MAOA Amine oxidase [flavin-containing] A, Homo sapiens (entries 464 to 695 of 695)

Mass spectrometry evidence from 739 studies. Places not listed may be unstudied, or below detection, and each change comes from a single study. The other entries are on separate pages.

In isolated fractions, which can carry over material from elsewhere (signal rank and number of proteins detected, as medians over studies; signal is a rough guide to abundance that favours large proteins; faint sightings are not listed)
- breast adipose tissue, extracellular vesicles | no. 420 of 2300 (1 study)
- hippocampus, RIPA buffer extract | no. 590 of 4200 (1 study)
- brain white matter, myelin | no. 620 of 4600 (1 study)
- white matter, extracellular vesicles | no. 570 of 3500 (1 study)
- lung, soluble fraction | no. 460 of 2300 (1 study)
- spinal cord, synaptoneurosomes | no. 740 of 5500 (1 study)
- retina, lysis buffer extract | no. 670 of 4400 (1 study)
- N/TERT keratinocytes, cell surface | no. 550 of 2800 (1 study)
- kidney tubulointerstitium, extracellular matrix-enriched fraction | no. 440 of 1500 (1 study)
- hippocampus, lysis buffer extract | no. 740 of 4300 (1 study)
- lung, extracellular vesicles | no. 530 of 1800 (1 study)
- angular gyrus, sarkosyl-insoluble fraction | no. 1100 of 7500 (1 study)
- NCI-H358 cells in decellularized lung scaffold, extracellular matrix extract (Homo sapiens with Rattus norvegicus) | no. 710 of 3000 (1 study)
- 16HBE14o- cells, microvesicles | no. 820 of 3800 (1 study)
- DOK cells, migrasomes | no. 640 of 2300 (1 study)
- U2OS cells, mitochondria | no. 620 of 2100 (1 study)
- IMR-5 cells, plasma membrane | no. 930 of 4500 (1 study)
- U2OS cells, mitochondrial membranes | no. 860 of 3600 (1 study)
- LAPC-4 cells, extracellular vesicles | no. 1100 of 5600 (1 study)
- U2OS cells, mitochondria-enriched membranes | no. 910 of 3900 (1 study)
- BEAS-2B cells, cytoplasm | no. 950 of 3800 (1 study)
- HCT116 cells, nucleus | no. 1100 of 4700 (1 study)
- kidney organoids, extracellular matrix | no. 980 of 3500 (1 study)
- NB-EBC1 cells, plasma membrane | no. 1200 of 5000 (1 study)
- PC-3 cells, membranes | no. 1200 of 4600 (1 study)
- bronchial epithelial cells, mucus | no. 1200 of 4000 (1 study)
- metastatic melanoma tissue, extracellular vesicles | no. 1600 of 6000 (1 study)
- A549 cells, early endosomes (Homo sapiens with Influenza A virus) | no. 1900 of 7400 (1 study)

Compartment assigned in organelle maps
- mitochondrion | NCI-H1975 cells, NCI-H2009 cells, NCI-H727 cells, Flp-In 293 cells, MRC-5 cells, fibroblasts, U2OS cells, liver, HEK293 cells, iNeurons

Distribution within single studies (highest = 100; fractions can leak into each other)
- biliary tract cancer cell lines 100, prostate cancer cell lines 97, large intestine cancer cell lines 55, urinary tract cancer cells 48, down to endometrium cancer cell lines 9
- hCMEC/D3 cells crude membranes 100, hCMEC/D3 cells plasma membrane 98, HBMEC/ciB cells plasma membrane 12, HBMEC/ciB cells crude membranes 10
- HCC1954 cells 100, MCF7 cells 34, HCC1569 cells 24, HCC1937 cells 21, down to SK-BR-3 cells 16
- BT-20 cells 100, MCF7 cells 89, CAL-51 cells 58, SUM149PT cells 47, down to T47D cells 23
- MDA-MB-231 cells 100, HCC1937 cells 21, MDA-MB-468 cells 19, BT-549 cells 19, down to HCC1599 cells 18
- hepatocytes 100, Kupffer cells 9, liver sinusoidal endothelial cells 3, hepatic stellate cells 1
- HT-29 cells 100, induced pluripotent stem cells 21, RKO cells 6
- SK-MEL-1 cells 100, G-361 cells 80, SH-4 cells 76, A375 cells 19, down to SK-MEL-3 cells 5
- SU.86.86 cells 100, TT cells 82, KYSE-270 cells 43
- lung alveoli 100, mature scar 20, fibroblastic foci 3
- adipocytes 100, white adipose tissue 59, stromal vascular fraction 29
- U2OS cells 100, HCT116 cells 22, HEK293T cells 5, RPE1 cells 3
- PLC/PRF/5 cells 100, HuH-1 cells 85, HepG2 cells 52, Hep3B cells 40, down to HLE cells 1
- Panc 10.05 cells 100, HPAC cells 49, SW1990 cells 1
- PLC/PRF/5 cells 100, HuH-1 cells 86, HepG2 cells 52, Hep3B cells 40, down to HLE cells 1
- NLF cells 100, NBL-S cells 49, SH-SY5Y cells 38
- terminal ileum 100, proximal colon 20, distal colon 12
- fractions of MDA-MB-231 cells: motile vesicles 100, blebbisomes 51, large extracellular vesicles 25, small extracellular vesicles 2

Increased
- 22Rv1 prostate cancer cells vs benign RWPE-1 cells, both in MEM [human 22Rv1 prostate cancer cells vs human RWPE-1 benign prostate epithelial cells]: 1.6x (n=3)
- dexamethasone (1 µM, 48 h) vs untreated [human A549 lung adenocarcinoma cells]: 3.9x (n=4)
- adipogenic differentiation (14 days) vs undifferentiated [human bone marrow-derived mesenchymal stromal cells expanded in culture]: 45x (n=5)
- day 70 vs day 0 of differentiation [human cerebral organoids derived from stem cells]: 1.7x (n=4)
- day 120 vs day 0 of differentiation [human cerebral organoids derived from stem cells]: 2.1x (n=4)
- differentiated cells vs stem cells [differentiated epithelial cells of human colon organoids grown in vitro vs stem cells of human colon organoids grown in vitro]: 2.4x (n=3)
- cortical organoids (IDMA medium) vs undifferentiated iPSCs [10-week cortical organoids differentiated from human induced pluripotent stem cells vs human induced pluripotent stem cells (UCLiOO017-A-1 line)]: 9.6x (n=3)
- cortical organoids (BrainPhys medium) vs undifferentiated iPSCs [10-week cortical organoids differentiated from human induced pluripotent stem cells vs human induced pluripotent stem cells (UCLiOO017-A-1 line)]: 9.3x (n=3)
- conversion into adipocyte-like cells vs non-converted fibroblasts [normal human dermal fibroblasts cultured in vitro]: 7.3x (n=6)
- 30 days of differentiation vs undifferentiated stem cells [human neocortex-derived neuroepithelial stem cell cultures]: 21x (n=3)
- 60 days of differentiation vs undifferentiated stem cells [human neocortex-derived neuroepithelial stem cell cultures]: 44x (n=3)
- 90 days of differentiation vs undifferentiated stem cells [human neocortex-derived neuroepithelial stem cell cultures]: 63x (n=3)
- 120 days of differentiation vs undifferentiated stem cells [human neocortex-derived neuroepithelial stem cell cultures]: 27x (n=2)
- rosiglitazone vs solvent control [adipocytes differentiated in culture from stromal vascular fraction cells of human subcutaneous adipose tissue]: 18x (n=7)
- embryoid bodies vs iPSCs [embryoid bodies differentiated from human hi12 iPSCs vs human hi12 induced pluripotent stem cells]: 1.7x (n=3)
- doxycycline-induced EWSR1-FLI1 knockdown vs untreated [human EW-7 Ewing sarcoma cells with doxycycline-inducible EWSR1-FLI1 shRNA]: 2.1x (n=3)
- 5 µM FRB44 vs untreated [patient-derived GNS166 glioma stem cells cultured as adherent neural stem cell cultures]: 2.4x (n=4)
- 5 µM FRB56 vs untreated [patient-derived GNS166 glioma stem cells cultured as adherent neural stem cell cultures]: 2.3x (n=4)
- hydrocortisone (2.75 µM, 48 h) vs vehicle [human H1944 lung adenocarcinoma cells grown after hormone deprivation]: quantified only in hydrocortisone (n=3)
- gefitinib-resistant HCC827/GR vs parental HCC827 [human HCC827 lung adenocarcinoma cells]: quantified only in GR resistant (n=3)
- ATP5MG-tFT expression vs no fusion protein [human HEK293 Flp-In T-REx cells]: quantified only in ATP5MG-tFT (n=4)
- middle-dose deoxynivalenol vs DMSO vehicle [differentiated human HepaRG hepatocyte-like cells]: 1.6x (n=4)
- high-dose deoxynivalenol vs DMSO vehicle [differentiated human HepaRG hepatocyte-like cells]: 1.9x (n=4)
- testosterone, follistatin and myokine cocktail combined vs untreated [human embryonic stem cell-derived skeletal muscle myotubes (GENEA016 line) differentiated in culture]: 3.5x (n=3)
- induced hepatocytes vs iPSCs, both control [induced hepatocytes differentiated from human iPSCs in culture vs human induced pluripotent stem cells]: 2.3x (n=5)
- day 7 of neuronal induction vs undifferentiated iPSCs [human iPSC-derived cells carrying doxycycline-inducible NGN2, cultured feeder-free]: 1.6x (n=3)
- day 14 of neuronal induction vs undifferentiated iPSCs [human iPSC-derived cells carrying doxycycline-inducible NGN2, cultured feeder-free]: 2.6x (n=3)
- day 60 vs day 5 of maturation, cTnC D65A mutant [human iPSC-derived cardiomyocytes]: 2.2x (n=3)
- iPSC-derived endothelial cells (day 21) vs undifferentiated iPSCs [human iPSC-derived endothelial cells vs human induced pluripotent stem cells]: 3.1x (n=3)
- day 17 of differentiation vs day 0 [human induced pluripotent stem cells differentiated into keratinocytes in culture]: 3x (n=5)
- IL-4 (48 h) vs untreated [macrophages differentiated from human induced pluripotent stem cells]: 5.5x (n=3)
- day 4 of differentiation vs day 0 iPSCs [human Ff-I01 iPSCs differentiated into hepatocyte-like cells in 2D culture]: 2.6x (n=2)
- day 17 of differentiation vs day 0 iPSCs [human Ff-I01 iPSCs differentiated into hepatocyte-like cells in 2D culture]: 32x (n=2)
- day 21 of differentiation vs day 0 iPSCs [human Ff-I01 iPSCs differentiated into hepatocyte-like cells in 2D culture]: 24x (n=3)
- basal-out suspension culture vs Matrigel culture, both in differentiation medium for 6 days [human jejunal enteroids derived from adult stem cells]: 9.6x (n=4)
- apical-out suspension culture vs Matrigel culture, both in differentiation medium for 6 days [human jejunal enteroids derived from adult stem cells]: 43x (n=4)
- erdafitinib-resistant vs parental [human JMSU1 bladder cancer cells]: 1.9x (n=3)
- hepatocellular carcinoma vs intrahepatic cholangiocarcinoma on normal liver [fresh-frozen tumour tissue from patients with liver or bile duct cancers]: 2.9x (n=6)
- LNCaP prostate cancer cells vs benign RWPE-1 cells, both in MEM [human LNCaP prostate cancer cells vs human RWPE-1 benign prostate epithelial cells]: 5.3x (n=3)
- 10 nM R1881 vs ethanol vehicle [human LNCaP cells grown in charcoal-stripped serum medium]: 1.8x (n=3)
- compound T (48 h) vs DMSO [human LNCaP cells]: 1.8x (n=3)
- M1 macrophages vs monocytes [monocyte-derived myeloid cells from healthy human blood donors vs monocytes from healthy human blood donors]: 2.8x (n=3)
- M2 macrophages vs monocytes [monocyte-derived myeloid cells from healthy human blood donors vs monocytes from healthy human blood donors]: 100x (n=3)
- M2a vs M1 polarization, both in 2D culture [human macrophages cultured on type I collagen]: 22x (n=2)
- long-term estrogen deprivation vs parental regular medium [human MCF7 breast cancer cells]: 2x (n=3)
- palbociclib (7 days) vs DMSO, in serum-containing medium [human MDA-MB-231 breast cancer cells]: 2.6x (n=2)
- palbociclib (7 days) vs DMSO, serum-free medium for the last 24 h [human MDA-MB-231 breast cancer cells]: 2.5x (n=3)
- interleukin-4 (M2a polarisation) vs M-CSF-only control [surface proteins of human monocyte-derived macrophages differentiated in culture from CD14+ blood monocytes]: 37x (n=2)
- M2a (M-CSF, then IL-4 and IL-13) vs M1 (GM-CSF, then LPS and IFN-γ) [primary human monocyte-derived macrophages differentiated in vitro from blood CD14+ monocytes]: 5.1x (n=4)
- acinar cell carcinoma vs normal [formalin-fixed paraffin-embedded pancreas tissue from people]: 2.7x (n=9)
- day 59 duct-like organoids vs day 13 pancreatic progenitors [pancreatic cells differentiated in vitro from human embryonic stem cell line HUES8]: 7.8x (n=3)
- 5 uM brequinar (24 h) vs DMSO [human PaTu-8988T pancreatic cancer cells]: 1.3x (n=3)
- long-term zinc treatment vs untreated [human PC-3 prostate cancer cells]: 33x (n=3)
- day 3 vs day 0 of neuronal induction, 2D culture [human ReNcell neural stem cells differentiated into neurons]: 2x (n=2)
- day 8 vs day 0 of neuronal induction, 2D culture [human ReNcell neural stem cells differentiated into neurons]: 3.8x (n=2)
- day 18 vs day 0 of neuronal induction, 2D culture [human ReNcell neural stem cells differentiated into neurons]: 6.7x (n=2)
- day 3 vs day 0 of neuronal induction, 3D culture [human ReNcell neural stem cells differentiated into neurons]: 2.3x (n=2); this study has 2 more such comparisons
- sacsin knockout vs wild type [cell surface proteins of human SH-SY5Y cells]: 5.3x (n=3)
- differentiated vs undifferentiated, wild type [human SH-SY5Y neuroblastoma cells]: 1.6x (n=3)
- FT671 vs DMSO, undifferentiated [human SH-SY5Y neuroblastoma cells]: 2.4x (n=3)
- differentiation for 10 days vs undifferentiated, wild type [human SH-SY5Y neuroblastoma cells]: 4.3x (n=3)
- 2 days after wounding vs 1 day after wounding [full-thickness skin biopsies from leg wounds of healthy older adults]: 1.9x (n=14)
- leiomyosarcoma vs undifferentiated pleomorphic sarcoma [formalin-fixed paraffin-embedded soft tissue sarcoma tumours from patients]: 1.5x (n=10)
- chronic vs acute stimulation at day 8 [in vitro stimulated primary human T cells]: 5.2x (n=3)
- day 60 vs day 40 [intact dorsal forebrain-enriched telencephalic organoids grown from human H9 embryonic stem cells]: 1.5x (n=3)
- aging vs control [human WI-38 fibroblast cells]: 1.8x

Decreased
- riboflavin-deficient vs 1 µM riboflavin medium, 144 h [human A375 melanoma cells]: quantified only in riboflavin 144 h (n=5)
- Crohn's disease affected area vs control [ascending colon biopsies from pediatric patients]: 2.3x (n=32)
- ulcerative colitis affected area vs control [ascending colon biopsies from pediatric patients]: 4x (n=30)
- Crohn's disease affected area vs non-affected area [ascending colon biopsies from pediatric patients]: 2.7x (n=32)
- ulcerative colitis affected area vs non-affected area [ascending colon biopsies from pediatric patients]: 3.5x (n=9)
- triple-negative breast tumor vs matched adjacent non-tumor tissue [surgically resected breast tissue from patients with triple-negative breast cancer]: 7.5x (n=9)
- BT-549 triple-negative breast cancer cells vs non-tumorigenic MCF-10A cells [human BT-549 breast cancer cells vs human MCF-10A breast epithelial cells]: 18x (n=9)
- 3D culture vs 2D culture [human C3A hepatocellular carcinoma cells]: 2.1x (n=3)
- ancestral SARS-CoV-2 (7 days) vs UV-inactivated ancestral virus [human Calu-3 lung adenocarcinoma cells]: 1.3x (n=3)
- ancestral SARS-CoV-2 (7 days) vs not infected [human Calu-3 lung adenocarcinoma cells]: 1.3x (n=3)
- alpha variant SARS-CoV-2 (7 days) vs not infected [human Calu-3 lung adenocarcinoma cells]: 1.5x (n=3)
- colon tumour vs non-tumour mucosa [extracellular vesicles isolated from the interstitium of human colon tissue]: 5.4x (n=10)
- primary colorectal cancer tumour vs normal colon tissue [formalin-fixed paraffin-embedded tissue from colorectal cancer patients]: 3.1x (n=16)
- primary colorectal carcinoma vs normal adjacent mucosa [colon tissue of patients with metastatic colorectal cancer]: 2.7x (n=4)
- colorectal cancer tumor vs adjacent normal tissue [colon tissue from colorectal cancer patients]: 2.9x (n=45)
- colorectal cancer vs adenoma [colorectal carcinoma tissue vs colorectal adenoma tissue]: 1.8x (n=30)
- colorectal adenocarcinoma vs matched benign colonic mucosa [colorectal adenocarcinoma tissue of colorectal cancer patients vs colonic mucosa of colorectal cancer patients]: 3.2x (n=15)
- STIL vs FOXJ1-negative epithelium [laser-microdissected epithelial cells from human fallopian tube lesions and high-grade serous carcinoma]: 1.9x (n=8)
- invasive carcinoma vs FOXJ1-negative epithelium [laser-microdissected epithelial cells from human fallopian tube lesions and high-grade serous carcinoma]: 5.3x (n=6)
- high-irradiance blue light vs dark control [human HaCaT keratinocytes]: quantified only in control (n=3)
- NUP58 hypomorphic mutant clones vs empty vector control, both early passage [human HAP1 cells]: 1.4x (n=3)
- BRG1 knockout after 8 months vs early time point [human HCT116 colorectal cancer cells]: 1.4x (n=2)
- COX6B1 knockout vs wild type [human HEK293 cells]: 1.6x (n=3)
- ATP5F1B knockout vs wild type [human HEK293 cells]: 2.7x (n=3)
- 25 µM mitragynine (24 h) vs DMSO vehicle [human HT-29 colorectal adenocarcinoma cells]: 2.1x (n=5)
- 50 µM mitragynine (24 h) vs DMSO vehicle [human HT-29 colorectal adenocarcinoma cells]: 2.3x (n=5)
- ulcer edge vs paired non-involved tissue [ileal biopsies from patients with Crohn's disease]: 2.4x (n=8)
- day 4 vs day 0 of neuronal differentiation [H9 human embryonic stem cells differentiating into induced neurons by NGN2 induction]: 2.2x (n=2)
- day 6 vs day 0 of neuronal differentiation [H9 human embryonic stem cells differentiating into induced neurons by NGN2 induction]: 2.8x (n=2)
- day 8 vs day 0 of neuronal differentiation [H9 human embryonic stem cells differentiating into induced neurons by NGN2 induction]: 4.2x (n=2)
- day 10 vs day 0 of neuronal differentiation [H9 human embryonic stem cells differentiating into induced neurons by NGN2 induction]: 4.4x (n=2)
- day 12 vs day 0 of neuronal differentiation [H9 human embryonic stem cells differentiating into induced neurons by NGN2 induction]: 4.7x (n=2)
- 9 days of differentiation vs undifferentiated iPSCs [human iPSC-derived NGN2-induced glial-free excitatory neurons (igNeurons) differentiated from iPSCs]: 3.6x (n=3)
- day 40 neurons vs undifferentiated iPSCs [human iPSC-derived NGN2-induced glial-free excitatory neurons (igNeurons) differentiated from iPSCs]: 1.6x (n=3)
- iPSC 201B7 vs parental dermal fibroblasts [human induced pluripotent stem cells 201B7 vs human dermal fibroblasts HDF1388 in culture]: 2.4x (n=3)
- lesional vs non-lesional skin of psoriasis patients [laser-microdissected inner epidermis (excluding stratum corneum) of human skin biopsies]: 1.6x (n=8)
- lesional psoriasis skin vs healthy control skin [laser-microdissected inner epidermis (excluding stratum corneum) of human skin biopsies]: 1.6x (n=8)
- Crohn's disease vs healthy control [intestinal biopsies (ileum or colon) from newly diagnosed, treatment-naive patients and healthy controls]: 3x (n=67)
- IFNγ plus LPS vs IL-4 (48 h) [macrophages differentiated from human induced pluripotent stem cells]: 4.8x (n=3)
- day 11 of differentiation vs day 0 iPSCs [human Ff-I01 iPSCs differentiated into hepatocyte-like cells in 2D culture]: 1.4x (n=3)
- day 13 of differentiation vs day 0 iPSCs [human Ff-I01 iPSCs differentiated into hepatocyte-like cells in 2D culture]: 1.8x (n=3)
- chronic BRAF-inhibitor resistant vs parental, both DMSO-treated [human K029A melanoma cells]: 3.5x (n=3)
- chromophobe renal cell carcinoma tumour vs adjacent healthy kidney tissue [adjacent non-tumour kidney tissue from patients with chromophobe renal cell carcinoma]: 1.9x (n=10)
- day 34 vs day 22 of differentiation [kidney organoids differentiated from human induced pluripotent stem cells]: 5.6x (n=3)
- hepatocellular carcinoma tumor vs adjacent non-tumor tissue [liver tissue from patients with hepatocellular carcinoma]: 2.3x (n=124)
- lymphocyte-rich hepatocellular carcinoma vs adjacent normal tissue [formalin-fixed paraffin-embedded liver tissue from patients with hepatocellular carcinoma]: 2.2x (n=13)
- severe alcohol-related hepatitis vs healthy liver [RIPA-soluble protein fraction of human liver tissue]: 1.9x (n=11)
- alcohol-related cirrhosis vs healthy liver [RIPA-soluble protein fraction of human liver tissue]: 1.6x (n=11)
- bicalutamide-resistant vs parental [human LNCaP prostate cancer cells grown in 2D culture]: 3.9x (n=3)
- bicalutamide-resistant vs parental [human LNCaP prostate cancer cells grown as 3D organoids in matrix]: 2.6x (n=4)
- idiopathic pulmonary fibrosis vs control [lung tissue biopsies from adult patients]: 1.5x (n=11)
- lung tumor vs normal tumor-adjacent tissue [lung tissue of non-small cell lung cancer patients]: 3.1x (n=25)
- CL1-5 cell line vs CL1-0 cell line [membrane proteins from human lung adenocarcinoma cell lines]: 1.9x (n=3)
- squamous cell carcinoma vs adenocarcinoma [early-stage non-small cell lung cancer tumours]: 1.4x (n=32)
- large cell carcinoma vs adenocarcinoma [early-stage non-small cell lung cancer tumours]: 1.6x (n=22)
- large cell neuroendocrine carcinoma vs adenocarcinoma [early-stage non-small cell lung cancer tumours]: 1.7x (n=10)
- squamous cell carcinoma vs adenocarcinoma [primary non-small cell lung tumours from patients]: 5.1x (n=24)
- TGF-β1 (10 days) vs untreated [human MCF10A cells]: 2.8x (n=2)
- long-term estrogen-deprived (LTED) vs parental, both serum-starved and unstimulated [human MCF7 breast cancer cells]: 2.1x (n=3)
- tamoxifen-resistant (TAMR) vs parental, both serum-starved and unstimulated [human MCF7 breast cancer cells]: 3.1x (n=3)
- tamoxifen-resistant (TAMR) cells with 4-hydroxytamoxifen vs parental cells in normal medium [human MCF7 breast cancer cells]: quantified only in parental (n=3)
- MDA-MB-231 triple-negative breast cancer cells vs non-tumorigenic MCF-10A cells [human MDA-MB-231 breast cancer cells vs human MCF-10A breast epithelial cells]: 12x (n=9)
- radioresistant vs parental (radiosensitive) [human MDA-MB-231 triple-negative breast cancer cells]: 10x (n=3)
- M1 polarization (LPS + IFN-gamma) vs M2 polarization (IL-4 + IL-13) [in vitro polarized macrophages derived from blood monocytes of healthy donors]: 15x (n=3)
- CAF-induced MDSC vs immature dendritic cells [monocyte-derived myeloid cells from healthy human blood donors]: 56x (n=3)
- ONECUT2 induction with doxycycline vs uninduced [human NCI-H510 small cell lung cancer cells with doxycycline-inducible ONECUT2]: 1.9x (n=4)
- pancreatic ductal adenocarcinoma vs normal [formalin-fixed paraffin-embedded pancreas tissue from people]: 2.1x (n=9)
- pancreatoblastoma vs acinar cell carcinoma [formalin-fixed paraffin-embedded pancreas tissue from people]: 3.2x (n=10)
- PC3 prostate cancer cells vs benign RWPE-1 cells, both in MEM [human PC3 prostate cancer cells vs human RWPE-1 benign prostate epithelial cells]: 19x (n=3)
- cisplatin-induced drug-resistant cells vs parental [single human PC3 prostate cancer cells]: 1.9x (n=72)
- 48 h after enzymatic dissociation vs undissociated monolayer [human induced pluripotent stem cell-derived retinal pigment epithelium monolayers]: 1.5x (n=3)
- salivary duct carcinoma vs non-tumoral tissue [FFPE salivary gland tissue from patients]: 8.4x (n=3)
- 10 µM TBBPA vs DMSO (4 days) [in vitro differentiated human SGBS adipocytes]: 1.5x (n=4)
- 10 µM TCBPA vs DMSO (4 days) [in vitro differentiated human SGBS adipocytes]: 1.7x (n=4)
- rosiglitazone vs DMSO (8 days) [in vitro differentiated human SGBS adipocytes]: 2.3x (n=3)
- 10 µM TBBPA vs DMSO (8 days) [in vitro differentiated human SGBS adipocytes]: 2.4x (n=4); this study has 3 more such comparisons
- heterozygous USP7 knockout vs wild type, undifferentiated [human SH-SY5Y neuroblastoma cells]: 1.5x (n=3)
- VZV infection (48 h) vs uninfected [human SK-N-BE2 neuroblastoma cells]: 1.5x (n=12)
- SW620 vs SW480 cells [human SW620 colorectal adenocarcinoma cells vs human SW480 colorectal adenocarcinoma cells]: 1.3x (n=3)
- H2O2 (60 min) vs untreated [chromatin fraction of human U2OS cells]: 1.9x (n=4)

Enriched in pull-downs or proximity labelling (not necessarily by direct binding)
- x-alk-IAA probe with UV vs DMSO vehicle [neutravidin pull-downs of clicked probe-labeled proteins from human epithelial cancer cells]: 12x (n=4)
- x-alk-IAA probe with UV vs without UV [neutravidin pull-downs of clicked probe-labeled proteins from human epithelial cancer cells]: quantified only in x-alk-IAA UV (n=4)
- wild-type envelope pull-down vs control pull-down [anti-FLAG pull-downs from human HaCaT keratinocytes expressing FLAG-tagged dengue virus envelope protein]: 3.6x (n=3)
- APEX2-ULK1 vs APEX2 alone, both with non-targeting siRNA [APEX2 proximity-labelling streptavidin pull-downs from human HEK293 Flp-In T-REx cells]: 3.5x (n=3)
- GFP-NRBP1 pull-down vs wild-type cells (no GFP), both treated with 0.5 M sorbitol for 30 min [anti-GFP pull-downs from human HEK293 cells]: 2.3x (n=5, technical repeats)
- AFG3L2-His pull-down vs cells without His-tagged bait [anti-His pull-downs from human HEK293T Flp-In T-REx cells after DSP cross-linking and digitonin lysis]: 2.3x (n=4)
- mEGFP-SEC22B pull-down vs mEGFP alone pull-down [GFP-Trap pull-downs from lentivirally transduced human HUVECs]: 11x (n=3)
- APEX2-ULK1 wild type vs APEX2 alone, both tethered to mitochondria [APEX2 proximity-labelling streptavidin pull-downs from human U2OS Flp-In T-REx cells expressing mitochondria-anchored FRB-FIS1]: 3.5x (n=3)
- APEX2-ULK1-K46I vs APEX2 alone, both tethered to mitochondria [APEX2 proximity-labelling streptavidin pull-downs from human U2OS Flp-In T-REx cells expressing mitochondria-anchored FRB-FIS1]: 6.3x (n=3)

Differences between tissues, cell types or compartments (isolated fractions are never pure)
- late vs early endosomes, infected without amphotericin B [Homo sapiens A549 cells]: 1.6x lower (n=3)
- adipocyte-fraction EVs vs stromal vascular fraction EVs [Homo sapiens extracellular vesicles]: 130x higher (n=11)
- primary adipocytes vs stromal vascular fraction [Homo sapiens]: 3.4x higher (n=7)
- isolated cerebral vessels vs bulk cortical tissue [cortical brain tissue of healthy adult humans]: 5.5x higher (n=4)
- cultured fibroblasts vs cultured keratinocytes [Homo sapiens]: 23x lower (n=5)
- epithelium overlying fibroblastic foci vs IPF alveoli [laser-capture microdissected formalin-fixed lung tissue from humans]: 1.9x lower (n=11)
- FOXJ1-positive vs FOXJ1-negative epithelium [laser-microdissected epithelial cells from human fallopian tube lesions and high-grade serous carcinoma]: 1.5x higher (n=25)
- fibroblastic focus vs adjacent alveoli [Homo sapiens]: 22x lower (n=6)
- fibroblastic foci vs IPF alveoli [laser-capture microdissected formalin-fixed lung tissue from humans]: 2.2x lower (n=12)
- foreskin fibroblasts vs HS980 embryonic stem cells [Homo sapiens]: 2.2x lower (n=3)
- HBMEC/ciB vs hCMEC/D3 plasma membrane [Homo sapiens plasma membrane]: 8.6x lower (n=3)
- immortalized HCMEC/D3 cells vs primary HBMVEC [Homo sapiens]: 6.3x higher (n=3)
- HCT116 vs HCT15 cells, both with BSA vehicle [Homo sapiens]: quantified only in HCT116 BSA (n=6)
- hepatic stellate cells vs hepatocytes [Homo sapiens]: 83x lower (n=3)
- HepG2 cells vs PH5CH hepatocytes [Homo sapiens]: 16x higher (n=3)
- HT-29 cells vs iPSCs [Homo sapiens]: 4.9x higher (n=3)
- CD44-negative GLAST-negative oligodendrocyte-like cells vs CD44-positive GLAST-positive astrocyte-like cells [sorted cells of the IDH1-mutant astrocytoma-derived line LGG275 after growth factor withdrawal]: 2.1x lower (n=3)
- liver sinusoidal endothelial cells vs hepatocytes [Homo sapiens]: 34x lower (n=3)
- blood vessels vs alveoli [laser-microdissected formalin-fixed paraffin-embedded lung sections from people with idiopathic pulmonary fibrosis]: 1.8x lower (n=3)
- MoVes vs small EVs [extracellular vesicles from human MDA-MB-231 breast cancer cells]: 60x higher (n=3)
- ductal organoids vs exocrine tissue [Homo sapiens]: 4.8x lower (n=2)
- PC3 vs 22RV1 cells, both vehicle controls in full medium [Homo sapiens]: 3x lower (n=2)
- SCC-25 cells vs HSC-6 cells [Homo sapiens]: 8.7x higher (n=3)
- fibroblast-like synoviocytes vs mesenchymal stromal cells [Homo sapiens]: 2.7x higher (n=5)
- type 2 vs type 1 fibres, before training [Homo sapiens]: 1.8x lower (n=4)
- whole adipose tissue vs stromal vascular fraction [Homo sapiens]: 2.1x higher (n=7)
- white matter vs cortex in control brain [laser-microdissected formalin-fixed post-mortem human brain tissue]: 2x lower (n=3)

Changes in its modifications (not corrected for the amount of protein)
- K82 ubiquitylation (GlyGly on lysine) (P21397): atrial fibrillation vs sinus rhythm [left atrial appendage tissue of patients undergoing cardiac valve surgery]: 1.9x higher (n=3)
- S383 phosphorylation (P21397): advanced heart failure vs non-failing control [left ventricle myocardium of adult humans]: 1.9x lower (n=8)
- Y392 phosphorylation (P21397): 10% serum (10 min) vs untreated [human ML-1 cells]: 5.4x lower (n=4)